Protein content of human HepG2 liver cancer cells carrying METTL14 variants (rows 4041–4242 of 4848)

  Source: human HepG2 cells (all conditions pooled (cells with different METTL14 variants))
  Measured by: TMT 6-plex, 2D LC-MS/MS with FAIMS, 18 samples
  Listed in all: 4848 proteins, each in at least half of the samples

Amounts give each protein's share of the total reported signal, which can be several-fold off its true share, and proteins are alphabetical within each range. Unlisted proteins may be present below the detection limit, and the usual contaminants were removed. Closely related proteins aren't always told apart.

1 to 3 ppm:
gene,description
AAAS,Aladin
AAGAB,Alpha- and gamma-adaptin-binding protein p34
ABHD4,(Lyso)-N-acylphosphatidylethanolamine lipase
ABR,Active breakpoint cluster region-related protein
ACBD7,Acyl-CoA-binding domain-containing protein 7
ACOT11,Acyl-coenzyme A thioesterase 11
ACTR5,Actin-related protein 5
AKTIP,AKT-interacting protein
ANKRD13A,Ankyrin repeat domain-containing protein 13A
ARID1A,AT-rich interactive domain-containing protein 1A
ARIH2,E3 ubiquitin-protein ligase ARIH2
ARL5B/ARL5A,ADP-ribosylation factor-like protein 5B
ART4,Ecto-ADP-ribosyltransferase 4
ATG13,Autophagy-related protein 13
AVEN,Cell death regulator Aven
BUB1B,Mitotic checkpoint serine/threonine-protein kinase BUB1 beta
BUD31,Protein BUD31 homolog
C19orf12,Protein C19orf12
C1GALT1C1,C1GALT1-specific chaperone 1
C2orf69,Mitochondrial protein C2orf69
C5orf22,UPF0489 protein C5orf22
CADPS2,Calcium-dependent secretion activator 2
CAVIN1,Caveolae-associated protein 1
CC2D1A,Coiled-coil and C2 domain-containing protein 1A
CCDC59,Thyroid transcription factor 1-associated protein 26
CCDC88A,Girdin
CCNK,Cyclin-K
CDKAL1,Threonylcarbamoyladenosine tRNA methylthiotransferase
CGNL1,Cingulin-like protein 1
CHD1,Chromodomain-helicase-DNA-binding protein 1
CHID1,Chitinase domain-containing protein 1
CHMP1B,Charged multivesicular body protein 1b
CHTOP,Chromatin target of PRMT1 protein
CLDN1,Claudin-1
CNOT2,CCR4-NOT transcription complex subunit 2
CTU2,Cytoplasmic tRNA 2-thiolation protein 2
CUTC,Copper homeostasis protein cutC homolog
DAAM1/DAAM2,Disheveled-associated activator of morphogenesis 1
DCTN6,Dynactin subunit 6
DDHD2,Triacylglycerol hydrolase DDHD2
DDX24,ATP-dependent RNA helicase DDX24
DERL2,Derlin-2
DHODH,"Dihydroorotate dehydrogenase (quinone), mitochondrial"
DHX40,Probable ATP-dependent RNA helicase DHX40
DIDO1,Death-inducer obliterator 1
DPAGT1,UDP-N-acetylglucosamine--dolichyl-phosphate N-acetylglucosaminephosphotransferase
DPF2,Zinc finger protein ubi-d4
DTNBP1,Dysbindin
EAPP,E2F-associated phosphoprotein
EIF2D,Eukaryotic translation initiation factor 2D
EVA1A,Protein eva-1 homolog A
EXOC2,Exocyst complex component 2
FAIM,Fas apoptotic inhibitory molecule 1
FAM171A1,Protein FAM171A1
FAM32A,Protein FAM32A
FANCI,Fanconi anemia group I protein
FARP2,"FERM, ARHGEF and pleckstrin domain-containing protein 2"
FBXO38,F-box only protein 38
FBXO44/FBXO6,F-box only protein 44
FCSK,L-fucose kinase
FECH,"Ferrochelatase, mitochondrial"
FGFR4,Fibroblast growth factor receptor 4
FLYWCH2,FLYWCH family member 2
GBA1,Lysosomal acid glucosylceramidase
GEMIN2,Gem-associated protein 2
GNAI1,Guanine nucleotide-binding protein G(i) subunit alpha-1
GOSR2,Golgi SNAP receptor complex member 2
GREB1,Protein GREB1
GSK3B,Glycogen synthase kinase-3 beta
GSTCD,Glutathione S-transferase C-terminal domain-containing protein
GTF3C2,General transcription factor 3C polypeptide 2
HARS2,"Histidine--tRNA ligase, mitochondrial"
HAUS4,HAUS augmin-like complex subunit 4
HERC1,Probable E3 ubiquitin-protein ligase HERC1
HMGCR,3-hydroxy-3-methylglutaryl-coenzyme A reductase
HSP90AA4P,Putative heat shock protein HSP 90-alpha A4
HYPK,Huntingtin-interacting protein K
INPP5D,"Phosphatidylinositol 3,4,5-trisphosphate 5-phosphatase 1"
INTS11,Integrator complex subunit 11
INTS7,Integrator complex subunit 7
IQGAP3,Ras GTPase-activating-like protein IQGAP3
ISCA1,"Iron-sulfur cluster assembly 1 homolog, mitochondrial"
ISY1,Pre-mRNA-splicing factor ISY1 homolog
KIAA1143,Uncharacterized protein KIAA1143
KIF21A,Kinesin-like protein KIF21A
L2HGDH,"L-2-hydroxyglutarate dehydrogenase, mitochondrial"
LIN28B,Protein lin-28 homolog B
LPIN2,Phosphatidate phosphatase LPIN2
LRCH3,DISP complex protein LRCH3
LRMDA,Leucine-rich melanocyte differentiation-associated protein
LUZP1,Leucine zipper protein 1
MAB21L4,Protein mab-21-like 4
MAF1,Repressor of RNA polymerase III transcription MAF1 homolog
MAP1B,Microtubule-associated protein 1B
MBNL1/MBNL2,Muscleblind-like protein 1
MECR,"Enoyl-[acyl-carrier-protein] reductase, mitochondrial"
MED1,Mediator of RNA polymerase II transcription subunit 1
MED23,Mediator of RNA polymerase II transcription subunit 23
METTL17,"Ribosome assembly protein METTL17, mitochondrial"
MLXIPL,Carbohydrate-responsive element-binding protein
MPP1,55 kDa erythrocyte membrane protein
MRM1,"rRNA methyltransferase 1, mitochondrial"
MTIF3,"Translation initiation factor IF-3, mitochondrial"
MTSS2,Protein MTSS 2
MTX1,Metaxin-1
MYH9,Myosin-9
MYO18A,Unconventional myosin-XVIIIa
MZT1,Mitotic-spindle organizing protein 1
NAA30,N-alpha-acetyltransferase 30
NAA35,"N-alpha-acetyltransferase 35, NatC auxiliary subunit"
NBN,Nibrin
NCOA2,Nuclear receptor coactivator 2
NES,Nestin
NFAT5,Nuclear factor of activated T-cells 5
NIFK,MKI67 FHA domain-interacting nucleolar phosphoprotein
NIP7,60S ribosome subunit biogenesis protein NIP7 homolog
NKIRAS2,NF-kappa-B inhibitor-interacting Ras-like protein 2
NOL10,Nucleolar protein 10
NOP14,Nucleolar protein 14
NPM2,Nucleoplasmin-2
NSUN5,28S rRNA (cytosine-C(5))-methyltransferase
ODR4,Protein odr-4 homolog
OPA3,Optic atrophy 3 protein
OTUD4,OTU domain-containing protein 4
OTUD6B,Deubiquitinase OTUD6B
OXSM,"3-oxoacyl-[acyl-carrier-protein] synthase, mitochondrial"
PACS1,Phosphofurin acidic cluster sorting protein 1
PDCL,Phosducin-like protein
PIK3AP1,Phosphoinositide 3-kinase adapter protein 1
PLEKHG3,Pleckstrin homology domain-containing family G member 3
POLR3F,DNA-directed RNA polymerase III subunit RPC6
POMP,Proteasome maturation protein
POP1,Ribonucleases P/MRP protein subunit POP1
POP4,Ribonuclease P protein subunit p29
PPP1R13L,RelA-associated inhibitor
PPP2R2D/PPP2R2B,Serine/threonine-protein phosphatase 2A 55 kDa regulatory subunit B delta isoform
PPP2R5A,Serine/threonine-protein phosphatase 2A 56 kDa regulatory subunit alpha isoform
PRKAB1,5'-AMP-activated protein kinase subunit beta-1
PRUNE1,Exopolyphosphatase PRUNE1
RAB27A,Ras-related protein Rab-27A
RAD51,DNA repair protein RAD51 homolog 1
RAD54L2,Helicase ARIP4
RBFA,"Putative ribosome-binding factor A, mitochondrial"
RBM26,RNA-binding protein 26
RCCD1,RCC1 domain-containing protein 1
RNF123,E3 ubiquitin-protein ligase RNF123
RNF126,E3 ubiquitin-protein ligase RNF126
SAFB2,Scaffold attachment factor B2
SEC14L1,SEC14-like protein 1
SEC14L2,SEC14-like protein 2
SEMA3B,Semaphorin-3B
SERINC1,Serine incorporator 1
SERPINA6,Corticosteroid-binding globulin
SFT2D2,Vesicle transport protein SFT2B
SIL1,Nucleotide exchange factor SIL1
SLC22A3,Solute carrier family 22 member 3
SLC23A2,Solute carrier family 23 member 2
SLC39A11,Zinc transporter ZIP11
SLC47A1,Multidrug and toxin extrusion protein 1
SLC7A2,Cationic amino acid transporter 2
SMAD4,Mothers against decapentaplegic homolog 4
SMG8,Nonsense-mediated mRNA decay factor SMG8
SNX29,Sorting nexin-29
SPC25,Kinetochore protein Spc25
SRGAP2,SLIT-ROBO Rho GTPase-activating protein 2
STAT2,Signal transducer and activator of transcription 2
STK38L,Serine/threonine-protein kinase 38-like
STRBP,Spermatid perinuclear RNA-binding protein
STX6,Syntaxin-6
SUMF2,Inactive C-alpha-formylglycine-generating enzyme 2
SYNE2,Nesprin-2
SYS1,Protein SYS1 homolog
TAF6L,TAF6-like RNA polymerase II p300/CBP-associated factor-associated factor 65 kDa subunit 6L
TBK1,Serine/threonine-protein kinase TBK1
TBPL1,TATA box-binding protein-like 1
TCIRG1,V-type proton ATPase 116 kDa subunit a 3
TEX10,Testis-expressed protein 10
TFR2,Transferrin receptor protein 2
TGFBR2,TGF-beta receptor type-2
THNSL1,Threonine synthase-like 1
THOC5,THO complex subunit 5
THOC6,THO complex subunit 6
TJAP1,Tight junction-associated protein 1
TMED8,Protein TMED8
TRIM32,E3 ubiquitin-protein ligase TRIM32
TRMT1L,tRNA (guanine(27)-N(2))-dimethyltransferase
TSEN34,tRNA-splicing endonuclease subunit Sen34
TUBGCP2,Gamma-tubulin complex component 2
UBAC2,Ubiquitin-associated domain-containing protein 2
UBE2D1/UBE2D4,Ubiquitin-conjugating enzyme E2 D1
UBIAD1,UbiA prenyltransferase domain-containing protein 1
UFSP2,Ufm1-specific protease 2
UPF2,Regulator of nonsense transcripts 2
USP8,Ubiquitin carboxyl-terminal hydrolase 8
UXT,Protein UXT
WBP2,WW domain-binding protein 2
WDR13,WD repeat-containing protein 13
WDR44,WD repeat-containing protein 44
WDR59,GATOR2 complex protein WDR59
YTHDF1,YTH domain-containing family protein 1
ZDHHC17,Palmitoyltransferase ZDHHC17
ZFAND1,AN1-type zinc finger protein 1